**Proteome of an Anaerobutyricum hallii and Roseburia intestinalis co-culture grown on fructose [1-229 of 1379]**

Anaerobutyricum hallii and Roseburia intestinalis, both butyrate-producing Lachnospiraceae from the human gut, were grown together anaerobically in YCFA medium with fructose as the carbon source. Proteins were extracted from the cell pellet.

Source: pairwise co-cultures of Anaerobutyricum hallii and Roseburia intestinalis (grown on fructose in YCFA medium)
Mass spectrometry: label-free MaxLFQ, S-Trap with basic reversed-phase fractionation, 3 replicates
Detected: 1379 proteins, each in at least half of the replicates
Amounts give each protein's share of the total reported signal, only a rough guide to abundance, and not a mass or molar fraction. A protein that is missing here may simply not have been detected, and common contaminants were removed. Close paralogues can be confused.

pyruvate:ferredoxin (flavodoxin) oxidoreductase (WP_006857953.1) from Roseburia intestinalis: 1.7%; pyruvate, phosphate dikinase (WP_134523355.1) from Roseburia intestinalis: 1.6%; 50S ribosomal protein L10 (WP_006855725.1) from Roseburia intestinalis: 1.4%; substrate-binding domain-containing protein (WP_006855636.1) from Roseburia intestinalis: 1.3%; elongation factor G (WP_055195251.1) from Roseburia intestinalis: 1.2%; enoyl-CoA hydratase (WP_096238951.1) from Anaerobutyricum hallii: 1.2%; cold-shock protein (WP_006858140.1) from Roseburia intestinalis: 1.2%; extracellular solute-binding protein (WP_006856622.1) from Roseburia intestinalis: 1.2%; diol dehydratase small subunit (WP_096241301.1) from Anaerobutyricum hallii: 0.92%; electron transfer flavoprotein subunit beta/FixA family protein (WP_021906452.1) from Anaerobutyricum hallii: 0.88%; sugar ABC transporter substrate-binding protein (WP_055195091.1) from Roseburia intestinalis: 0.88%; 50S ribosomal protein L29 (WP_021907833.1) from Anaerobutyricum hallii: 0.85%; propanediol/glycerol family dehydratase large subunit (WP_096241303.1) from Anaerobutyricum hallii: 0.83%; trigger factor (WP_006858219.1) from Roseburia intestinalis: 0.83%; elongation factor Tu (WP_096241211.1) from Anaerobutyricum hallii: 0.8%; dihydroxyacetone kinase subunit DhaK (WP_096239601.1) from Anaerobutyricum hallii: 0.78%; electron transfer flavoprotein subunit alpha/FixB family protein (WP_006855162.1) from Roseburia intestinalis: 0.76%; ABC transporter substrate-binding protein (WP_006855941.1) from Roseburia intestinalis: 0.76%; bifunctional 4-hydroxy-3-methylbut-2-enyl diphosphate reductase/30S ribosomal protein S1 (WP_096239574.1) from Anaerobutyricum hallii: 0.75%; NADP-specific glutamate dehydrogenase (WP_006855284.1) from Roseburia intestinalis: 0.72%; 3-hydroxybutyryl-CoA dehydratase (WP_006855857.1) from Roseburia intestinalis: 0.71%; pyruvate:ferredoxin (flavodoxin) oxidoreductase (WP_096239028.1) from Anaerobutyricum hallii: 0.69%.
sn-glycerol-3-phosphate ABC transporter ATP-binding protein UgpC (WP_015521323.1) from Roseburia intestinalis: 0.67%; 30S ribosomal protein S1 (WP_006858040.1) from Roseburia intestinalis: 0.65%; 6,7-dimethyl-8-ribityllumazine synthase (WP_096241399.1) from Anaerobutyricum hallii: 0.64%; ketol-acid reductoisomerase (WP_005346657.1) from Anaerobutyricum hallii: 0.59%; 30S ribosomal protein S8 (WP_006857855.1) from Roseburia intestinalis: 0.58%; phosphoenolpyruvate carboxykinase (ATP) (WP_006858020.1) from Roseburia intestinalis: 0.57%; F0F1 ATP synthase subunit beta (WP_006855268.1) from Roseburia intestinalis: 0.55%; glucose-6-phosphate isomerase (WP_021907780.1) from Anaerobutyricum hallii: 0.55%; 50S ribosomal protein L7/L12 (WP_006855724.1) from Roseburia intestinalis: 0.53%; propanediol/glycerol family dehydratase medium subunit (WP_096241302.1) from Anaerobutyricum hallii: 0.52%; ABC transporter substrate-binding protein (WP_006856202.1) from Roseburia intestinalis: 0.51%; HPr family phosphocarrier protein (WP_015561166.1) from Roseburia intestinalis: 0.5%; transketolase family protein (WP_096241215.1) from Anaerobutyricum hallii: 0.48%; phosphate acetyltransferase (WP_015561558.1) from Roseburia intestinalis: 0.45%; amino acid ABC transporter substrate-binding protein (WP_006857763.1) from Roseburia intestinalis: 0.44%; ketol-acid reductoisomerase (WP_006858754.1) from Roseburia intestinalis: 0.43%; class II fructose-1,6-bisphosphate aldolase (WP_096239083.1) from Anaerobutyricum hallii: 0.41%; molecular chaperone DnaK (WP_006857009.1) from Roseburia intestinalis: 0.41%; elongation factor P (WP_006858652.1) from Roseburia intestinalis: 0.41%; polymer-forming cytoskeletal protein (WP_015520458.1) from Roseburia intestinalis: 0.41%; chaperonin GroEL (WP_015520416.1) from Roseburia intestinalis: 0.39%; butyryl-CoA:acetate CoA-transferase (WP_096238955.1) from Anaerobutyricum hallii: 0.37%.
biotin/lipoyl-binding protein (WP_006858048.1) from Roseburia intestinalis: 0.37%; 2,3-bisphosphoglycerate-independent phosphoglycerate mutase (WP_006858103.1) from Roseburia intestinalis: 0.37%; PTS mannose transporter subunit IIAB (WP_096239530.1) from Anaerobutyricum hallii: 0.37%; PLP-dependent transferase (WP_006857946.1) from Roseburia intestinalis: 0.36%; 30S ribosomal protein S7 (WP_006859056.1) from Roseburia intestinalis: 0.35%; glycerol kinase GlpK (WP_096239004.1) from Anaerobutyricum hallii: 0.35%; cysteine synthase A (WP_006857199.1) from Roseburia intestinalis: 0.35%; NADP-specific glutamate dehydrogenase (WP_096239467.1) from Anaerobutyricum hallii: 0.34%; substrate-binding domain-containing protein (WP_096241174.1) from Anaerobutyricum hallii: 0.33%; 50S ribosomal protein L1 (WP_006855727.1) from Roseburia intestinalis: 0.32%; 30S ribosomal protein S7 (WP_005344954.1) from Anaerobutyricum hallii: 0.32%; 30S ribosomal protein S4 (WP_006857844.1) from Roseburia intestinalis: 0.32%; propionyl-CoA carboxylase subunit beta (WP_022113033.1) from Roseburia intestinalis: 0.31%; 50S ribosomal protein L6 (WP_096241125.1) from Anaerobutyricum hallii: 0.31%; 4Fe-4S binding protein (WP_015560436.1) from Roseburia intestinalis: 0.31%; elongation factor Ts (WP_006857464.1) from Roseburia intestinalis: 0.31%; 30S ribosomal protein S3 (WP_006857863.1) from Roseburia intestinalis: 0.3%; fructose-6-phosphate aldolase (WP_006858099.1) from Roseburia intestinalis: 0.3%; glycoside hydrolase family 32 protein (WP_006856626.1) from Roseburia intestinalis: 0.29%; 50S ribosomal protein L4 (WP_006857867.1) from Roseburia intestinalis: 0.29%; iron-containing alcohol dehydrogenase (WP_006858501.1) from Roseburia intestinalis: 0.29%; IMP dehydrogenase (WP_006856976.1) from Roseburia intestinalis: 0.28%.
sugar ABC transporter substrate-binding protein (WP_134523148.1) from Roseburia intestinalis: 0.27%; electron transport complex subunit RsxC (WP_006858037.1) from Roseburia intestinalis: 0.27%; DNA-directed RNA polymerase subunit alpha (WP_096241115.1) from Anaerobutyricum hallii: 0.26%; ribosome recycling factor (WP_006858907.1) from Roseburia intestinalis: 0.26%; phosphate/phosphite/phosphonate ABC transporter substrate-binding protein (WP_044998452.1) from Roseburia intestinalis: 0.25%; bifunctional diaminohydroxyphosphoribosylaminopyrimidine deaminase/5-amino-6-(5-phosphoribosylamino)uracil reductase RibD (WP_096241401.1) from Anaerobutyricum hallii: 0.25%; 50S ribosomal protein L2 (WP_021907829.1) from Anaerobutyricum hallii: 0.24%; sporulation protein YtfJ (WP_006856006.1) from Roseburia intestinalis: 0.24%; trigger factor (WP_096239362.1) from Anaerobutyricum hallii: 0.24%; transketolase (WP_006858688.1) from Roseburia intestinalis: 0.24%; NAD(P)/FAD-dependent oxidoreductase (WP_096241122.1) from Anaerobutyricum hallii: 0.24%; oxaloacetate decarboxylase subunit alpha (WP_006858046.1) from Roseburia intestinalis: 0.24%; methylglyoxal synthase (WP_006856155.1) from Roseburia intestinalis: 0.23%; carbohydrate ABC transporter substrate-binding protein (WP_134523057.1) from Roseburia intestinalis: 0.23%; 3-oxoacyl-[acyl-carrier-protein] reductase (WP_006855300.1) from Roseburia intestinalis: 0.22%; dihydroorotate dehydrogenase (WP_006855808.1) from Roseburia intestinalis: 0.22%; GDP-mannose 4,6-dehydratase (WP_006855891.1) from Roseburia intestinalis: 0.22%; 6-phosphofructokinase (WP_006855573.1) from Roseburia intestinalis: 0.22%; 30S ribosomal protein S9 (WP_006856368.1) from Roseburia intestinalis: 0.21%; fucose isomerase (WP_006858124.1) from Roseburia intestinalis: 0.21%; chemotaxis protein CheV (WP_006855761.1) from Roseburia intestinalis: 0.21%; DNA-directed RNA polymerase subunit beta (WP_006859049.1) from Roseburia intestinalis: 0.21%.
hypothetical protein (WP_006856140.1) from Roseburia intestinalis: 0.21%; 50S ribosomal protein L10 (WP_096241090.1) from Anaerobutyricum hallii: 0.21%; butyryl-CoA:acetate CoA-transferase (WP_006857316.1) from Roseburia intestinalis: 0.2%; cytidylate kinase-like family protein (WP_096238934.1) from Anaerobutyricum hallii: 0.2%; substrate-binding domain-containing protein (WP_006859059.1) from Roseburia intestinalis: 0.2%; peptidylprolyl isomerase (WP_006855677.1) from Roseburia intestinalis: 0.2%; phosphate acetyltransferase (WP_096241283.1) from Anaerobutyricum hallii: 0.2%; adenylate kinase (WP_006857849.1) from Roseburia intestinalis: 0.2%; transketolase family protein (WP_006858687.1) from Roseburia intestinalis: 0.2%; adenylosuccinate synthase (WP_006856151.1) from Roseburia intestinalis: 0.19%; GTP cyclohydrolase II (WP_096241400.1) from Anaerobutyricum hallii: 0.19%; chaperonin GroEL (WP_096240551.1) from Anaerobutyricum hallii: 0.19%; 6-phosphofructokinase (WP_096239055.1) from Anaerobutyricum hallii: 0.19%; ABC transporter substrate-binding protein (WP_006856799.1) from Roseburia intestinalis: 0.18%; 4Fe-4S dicluster domain-containing protein (WP_021908208.1) from Anaerobutyricum hallii: 0.18%; O-acetylhomoserine aminocarboxypropyltransferase/cysteine synthase (WP_006857198.1) from Roseburia intestinalis: 0.18%; aspartate-semialdehyde dehydrogenase (WP_006858738.1) from Roseburia intestinalis: 0.18%; phosphoenolpyruvate--protein phosphotransferase (WP_096240742.1) from Anaerobutyricum hallii: 0.18%; chemotaxis protein CheA (WP_015520447.1) from Roseburia intestinalis: 0.18%; acetate kinase (WP_006858548.1) from Roseburia intestinalis: 0.18%; PTS transporter subunit EIIA (WP_044998455.1) from Roseburia intestinalis: 0.18%; 50S ribosomal protein L2 (WP_015519990.1) from Roseburia intestinalis: 0.17%.
transcriptional regulator (WP_006855887.1) from Roseburia intestinalis: 0.17%; cobalt chelatase (WP_006857392.1) from Roseburia intestinalis: 0.17%; 1-phosphofructokinase (WP_015521812.1) from Roseburia intestinalis: 0.17%; 30S ribosomal protein S8 (WP_096241126.1) from Anaerobutyricum hallii: 0.16%; YebC/PmpR family DNA-binding transcriptional regulator (WP_015560524.1) from Roseburia intestinalis: 0.16%; RnfABCDGE type electron transport complex subunit B (WP_006858033.1) from Roseburia intestinalis: 0.16%; fibronectin type III domain protein (WP_006856382.1) from Roseburia intestinalis: 0.16%; 4-hydroxy-tetrahydrodipicolinate synthase (WP_096240845.1) from Anaerobutyricum hallii: 0.16%; ATP-dependent Clp endopeptidase proteolytic subunit ClpP (WP_096239363.1) from Anaerobutyricum hallii: 0.16%; serine--tRNA ligase (WP_006855678.1) from Roseburia intestinalis: 0.16%; methyl-accepting chemotaxis protein (WP_006858926.1) from Roseburia intestinalis: 0.16%; glutamine synthetase (WP_006855226.1) from Roseburia intestinalis: 0.16%; glycosyl hydrolase (WP_006858283.1) from Roseburia intestinalis: 0.16%; PTS mannose/fructose/sorbose transporter family subunit IID (WP_096239531.1) from Anaerobutyricum hallii: 0.15%; phosphoenolpyruvate--protein phosphotransferase (WP_044998454.1) from Roseburia intestinalis: 0.15%; carbohydrate kinase (WP_006856630.1) from Roseburia intestinalis: 0.15%; 30S ribosomal protein S9 (WP_005344640.1) from Anaerobutyricum hallii: 0.15%; BMC domain-containing protein (WP_021907074.1) from Anaerobutyricum hallii: 0.14%; phospho-sugar mutase (WP_006856308.1) from Roseburia intestinalis: 0.14%; threonine synthase (WP_096240912.1) from Anaerobutyricum hallii: 0.14%; 50S ribosomal protein L13 (WP_006856367.1) from Roseburia intestinalis: 0.14%; polyribonucleotide nucleotidyltransferase (WP_015560481.1) from Roseburia intestinalis: 0.14%.
pyruvate kinase (WP_096241194.1) from Anaerobutyricum hallii: 0.14%; ABC transporter substrate-binding protein (WP_096239088.1) from Anaerobutyricum hallii: 0.14%; aminopeptidase (WP_006855233.1) from Roseburia intestinalis: 0.14%; amino acid ABC transporter ATP-binding protein (WP_006857765.1) from Roseburia intestinalis: 0.14%; hypothetical protein (WP_006857616.1) from Roseburia intestinalis: 0.14%; DNA-directed RNA polymerase subunit omega (WP_006856056.1) from Roseburia intestinalis: 0.14%; elongation factor G (WP_096239564.1) from Anaerobutyricum hallii: 0.14%; DNA-directed RNA polymerase subunit beta' (WP_006859048.1) from Roseburia intestinalis: 0.14%; ACP S-malonyltransferase (WP_006855301.1) from Roseburia intestinalis: 0.13%; aminotransferase (WP_006855870.1) from Roseburia intestinalis: 0.13%; alpha-glucosidase (WP_006856628.1) from Roseburia intestinalis: 0.13%; 50S ribosomal protein L3 (WP_006857868.1) from Roseburia intestinalis: 0.13%; beta-ketoacyl-ACP synthase II (WP_044998444.1) from Roseburia intestinalis: 0.13%; ROK family glucokinase (WP_006856887.1) from Roseburia intestinalis: 0.13%; chemotaxis protein CheW (WP_006858947.1) from Roseburia intestinalis: 0.13%; transcription elongation factor GreA (WP_006855335.1) from Roseburia intestinalis: 0.12%; TerD family protein (WP_006856248.1) from Roseburia intestinalis: 0.12%; 30S ribosomal protein S17 (WP_005347536.1) from Anaerobutyricum hallii: 0.12%; MBL fold metallo-hydrolase (WP_006856121.1) from Roseburia intestinalis: 0.12%; hypothetical protein (WP_015560359.1) from Roseburia intestinalis: 0.12%; RnfABCDGE type electron transport complex subunit D (WP_022113026.1) from Roseburia intestinalis: 0.12%; septation protein SpoVG (WP_006856280.1) from Roseburia intestinalis: 0.12%.
methyl-accepting chemotaxis protein (WP_118592161.1) from Roseburia intestinalis: 0.12%; elongation factor G (WP_022113009.1) from Roseburia intestinalis: 0.12%; glycine--tRNA ligase (WP_006857002.1) from Roseburia intestinalis: 0.12%; phosphoribosylformylglycinamidine cyclo-ligase (WP_096240734.1) from Anaerobutyricum hallii: 0.11%; NADP-dependent malic enzyme (WP_044998978.1) from Roseburia intestinalis: 0.11%; carbamate kinase (WP_015520028.1) from Roseburia intestinalis: 0.11%; ABC transporter substrate-binding protein (WP_006857419.1) from Roseburia intestinalis: 0.11%; response regulator (WP_006857482.1) from Roseburia intestinalis: 0.11%; LCP family protein (WP_006855877.1) from Roseburia intestinalis: 0.11%; FprA family A-type flavoprotein (WP_006856759.1) from Roseburia intestinalis: 0.11%; carbohydrate ABC transporter substrate-binding protein (WP_006855607.1) from Roseburia intestinalis: 0.11%; GTP-sensing pleiotropic transcriptional regulator CodY (WP_006857503.1) from Roseburia intestinalis: 0.11%; putative alpha amylase, catalytic domain protein (WP_006858836.1) from Roseburia intestinalis: 0.11%; DUF4867 family protein (WP_006858125.1) from Roseburia intestinalis: 0.11%; 4-alpha-glucanotransferase (WP_044998687.1) from Roseburia intestinalis: 0.11%; hypothetical protein (WP_015559362.1) from Roseburia intestinalis: 0.11%; diaminopimelate epimerase (WP_044999254.1) from Roseburia intestinalis: 0.1%; methyl-accepting chemotaxis protein (WP_006857452.1) from Roseburia intestinalis: 0.1%; glucose-1-phosphate adenylyltransferase (WP_082241348.1) from Roseburia intestinalis: 0.1%; ABC transporter substrate-binding protein (WP_096239481.1) from Anaerobutyricum hallii: 0.1%; rod shape-determining protein (WP_015521979.1) from Roseburia intestinalis: 0.1%; phosphoribosylaminoimidazolesuccinocarboxamide synthase (WP_096240966.1) from Anaerobutyricum hallii: 0.1%.
transcription termination/antitermination protein NusA (WP_022113042.1) from Roseburia intestinalis: 0.099%; carbohydrate ABC transporter substrate-binding protein (WP_006856418.1) from Roseburia intestinalis: 0.098%; phosphoribosylformylglycinamidine synthase (WP_006858156.1) from Roseburia intestinalis: 0.098%; basic amino acid ABC transporter substrate-binding protein (WP_021907271.1) from Anaerobutyricum hallii: 0.097%; sucrose phosphorylase (WP_044998851.1) from Roseburia intestinalis: 0.097%; nickel-dependent lactate racemase (WP_096239525.1) from Anaerobutyricum hallii: 0.097%; NADPH-dependent glutamate synthase (WP_006856172.1) from Roseburia intestinalis: 0.095%; electron transport complex subunit E (WP_006858035.1) from Roseburia intestinalis: 0.094%; rubrerythrin family protein (WP_096239422.1) from Anaerobutyricum hallii: 0.094%; lactonase family protein (WP_006857916.1) from Roseburia intestinalis: 0.094%; acetate kinase (WP_096239402.1) from Anaerobutyricum hallii: 0.093%; transketolase (WP_006858098.1) from Roseburia intestinalis: 0.093%; transketolase family protein (WP_015561452.1) from Roseburia intestinalis: 0.092%; bacteriohemerythrin (WP_006856177.1) from Roseburia intestinalis: 0.092%; phospho-sugar mutase (WP_006855610.1) from Roseburia intestinalis: 0.092%; hypothetical protein (WP_006857001.1) from Roseburia intestinalis: 0.092%; cysteine--tRNA ligase (WP_006858562.1) from Roseburia intestinalis: 0.091%; carbohydrate ABC transporter substrate-binding protein (WP_006855584.1) from Roseburia intestinalis: 0.09%; fibronectin type III domain-containing protein (WP_006856027.1) from Roseburia intestinalis: 0.089%; YbjQ family protein (WP_006856956.1) from Roseburia intestinalis: 0.088%; amidohydrolase (WP_006856192.1) from Roseburia intestinalis: 0.087%; shikimate dehydrogenase (WP_096239214.1) from Anaerobutyricum hallii: 0.087%.
2-C-methyl-D-erythritol 2,4-cyclodiphosphate synthase (WP_006855752.1) from Roseburia intestinalis: 0.087%; dTDP-4-dehydrorhamnose reductase (WP_015559543.1) from Roseburia intestinalis: 0.086%; cytidylate kinase-like family protein (WP_006858336.1) from Roseburia intestinalis: 0.086%; carboxyl transferase (WP_096240718.1) from Anaerobutyricum hallii: 0.086%; phosphoglycerate dehydrogenase (WP_006856994.1) from Roseburia intestinalis: 0.085%; branched-chain amino acid aminotransferase (WP_096239112.1) from Anaerobutyricum hallii: 0.085%; phospho-sugar mutase (WP_096239081.1) from Anaerobutyricum hallii: 0.085%; hypothetical protein (WP_006856062.1) from Roseburia intestinalis: 0.085%; glycogen/starch/alpha-glucan phosphorylase (WP_082241340.1) from Roseburia intestinalis: 0.085%; cysteine desulfurase NifS (WP_134523005.1) from Roseburia intestinalis: 0.085%; alanine--tRNA ligase (WP_134523226.1) from Roseburia intestinalis: 0.084%; glucose-1-phosphate cytidylyltransferase (WP_006856644.1) from Roseburia intestinalis: 0.084%; F0F1 ATP synthase subunit beta (WP_096241138.1) from Anaerobutyricum hallii: 0.083%; DAK2 domain-containing protein (WP_006856030.1) from Roseburia intestinalis: 0.083%; GTP-binding protein (WP_118772939.1) from Roseburia intestinalis: 0.083%; phosphoribosylaminoimidazolecarboxamide formyltransferase (WP_006858550.1) from Roseburia intestinalis: 0.082%; acyl-CoA thioesterase (WP_006858578.1) from Roseburia intestinalis: 0.082%; LL-diaminopimelate aminotransferase (WP_006857939.1) from Roseburia intestinalis: 0.08%; glucuronate isomerase (WP_044998651.1) from Roseburia intestinalis: 0.079%; carbon starvation protein A (WP_044999151.1) from Roseburia intestinalis: 0.079%; lipopolysaccharide biosynthesis protein RfbH (WP_006856643.1) from Roseburia intestinalis: 0.079%; phosphoglucosamine mutase (WP_006856694.1) from Roseburia intestinalis: 0.079%.
translation initiation factor IF-3 (WP_006858927.1) from Roseburia intestinalis: 0.079%; nucleotide exchange factor GrpE (WP_006857008.1) from Roseburia intestinalis: 0.078%; UDP-N-acetylglucosamine pyrophosphorylase (WP_006858773.1) from Roseburia intestinalis: 0.078%; carbohydrate ABC transporter permease (WP_006856624.1) from Roseburia intestinalis: 0.078%; diaminopimelate dehydrogenase (WP_096239177.1) from Anaerobutyricum hallii: 0.078%; ABC transporter permease subunit (WP_006858971.1) from Roseburia intestinalis: 0.078%; hypothetical protein (WP_006856272.1) from Roseburia intestinalis: 0.078%; argininosuccinate synthase (WP_006858406.1) from Roseburia intestinalis: 0.077%; cytidylate kinase (WP_006858709.1) from Roseburia intestinalis: 0.077%.

R. intestinalis contributes pyruvate:ferredoxin oxidoreductase, pyruvate phosphate dikinase and several sugar- and solute-binding proteins of ABC transporters near the top. A. hallii is represented by its enoyl-CoA hydratase and the glycerol/diol dehydratase system.